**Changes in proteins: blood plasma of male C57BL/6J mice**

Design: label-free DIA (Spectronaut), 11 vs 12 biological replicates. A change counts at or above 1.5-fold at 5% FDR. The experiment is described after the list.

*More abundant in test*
Aldob (Fructose-bisphosphate aldolase B): 11-fold, q=0.001; Serpina7 (Thyroxine-binding globulin): 4.6-fold, q=4e-09; Hp (Haptoglobin): 4.1-fold, q=0.004; Psma2 (Proteasome subunit alpha type-2): 3.1-fold, q=0.0001; Psma6 (Proteasome subunit alpha type-6): 2.5-fold, q=9e-06; Apoe (Apolipoprotein E): 2.4-fold, q=6e-06; Apoc2 (Apolipoprotein C-II): 2.3-fold, q=4e-07; Spp2 (Secreted phosphoprotein 24): 2.2-fold, q=2e-06; Hspa1a/Hspa1b/Hspa1l/… (Heat shock 70 kDa protein 1A): 2.1-fold, q=0.002; Apon (Apolipoprotein N): 2.1-fold, q=0.0005; Cp (Ceruloplasmin): 2-fold, q=7e-08; Igkv4-81 (Immunoglobulin kappa variable 4-81,Immunoglobulin kappa variable 4-81): 2-fold, q=0.03; Ighv6-6 (Immunoglobulin heavy variable 6-6): 1.9-fold, q=0.02; Sod3 (Extracellular superoxide dismutase [Cu-Zn]): 1.8-fold, q=0.0001; Igkv5-39 (Immunoglobulin kappa variable 5-39,Immunoglobulin kappa variable 5-39): 1.8-fold, q=0.03.
Ighv6-3 (Immunoglobulin heavy variable 6-3): 1.8-fold, q=0.04; Ighv5-16 (Immunoglobulin heavy variable 5-16,Immunoglobulin heavy variable 5-16): 1.7-fold, q=0.02; Apoa4 (Apolipoprotein A-IV): 1.7-fold, q=2e-07; Lbp (Lipopolysaccharide-binding protein): 1.7-fold, q=0.02; B2m (Beta-2-microglobulin): 1.7-fold, q=3e-06; H2-Q10 (H-2 class I histocompatibility antigen, Q10 alpha chain): 1.6-fold, q=5e-05; Apoc1 (Apolipoprotein C-I): 1.6-fold, q=0.001; Igkv19-93 (Immunoglobulin kappa chain variable 19-93,Immunoglobulin kappa chain variable 19-93): 1.6-fold, q=0.04; Rbp4 (Retinol-binding protein 4): 1.6-fold, q=0.01; Apob (Apolipoprotein B-100): 1.5-fold, q=0.01; Cd5l (CD5 antigen-like): 1.5-fold, q=0.003.

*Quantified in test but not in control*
Bhmt (Betaine--homocysteine S-methyltransferase 1): 10/11 replicates; Fah (Fumarylacetoacetase): 11/11 replicates.

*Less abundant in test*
Serpina1e (Alpha-1-antitrypsin 1-5): 9-fold, q=1e-07; Cfd (Complement factor D): 3.5-fold, q=1e-09; Lifr (Leukemia inhibitory factor receptor): 3.4-fold, q=1e-09; Apcs (Serum amyloid P-component): 3.1-fold, q=0.005; C8b (Complement component C8 beta chain): 3-fold, q=2e-10; C8g (Complement component C8 gamma chain): 2.8-fold, q=3e-10; Mup14 (Major urinary protein 12,Major urinary protein 14): 2.7-fold, q=0.02; Mup2 (Major urinary protein 2): 2.4-fold, q=0.002; Egfr (Epidermal growth factor receptor): 2.2-fold, q=5e-08; Aldoa (Fructose-bisphosphate aldolase A): 2.1-fold, q=0.03; Serpina3m (Serine protease inhibitor A3M): 1.9-fold, q=1e-06; Serpina3k (Serine protease inhibitor A3K): 1.8-fold, q=2e-07; Vtn (Vitronectin): 1.8-fold, q=2e-09; Serpina3g (Serine protease inhibitor A3G): 1.8-fold, q=0.0005; Pkm (Pyruvate kinase PKM): 1.7-fold, q=0.04; Gm4788 (Predicted gene 4788): 1.7-fold, q=0.004; Mup3 (Major urinary protein 3): 1.7-fold, q=0.002; C7 (Complement component C7): 1.7-fold, q=3e-05; Serpinf2 (Alpha-2-antiplasmin): 1.5-fold, q=6e-07.

What differed: high-fat diet vs chow diet, both without exercise. Male C57BL/6J mice ate either a high-fat diet (45% of calories from fat) or standard chow ad libitum without exercise. Fed-state plasma was analysed without depletion by data-independent mass spectrometry. Overconsumption of this diet causes obesity and hepatic fat accumulation in mice.

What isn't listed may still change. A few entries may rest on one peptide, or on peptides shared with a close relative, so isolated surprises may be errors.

Aldolase B rises most, and the liver enzymes betaine-homocysteine methyltransferase and fumarylacetoacetase were detected only in high-fat-fed plasma, consistent with leakage from a stressed fatty liver. Apolipoproteins, haptoglobin and ceruloplasmin are higher. Adipsin, alpha-1-antitrypsin 1-5, major urinary proteins and complement C8 chains are lower.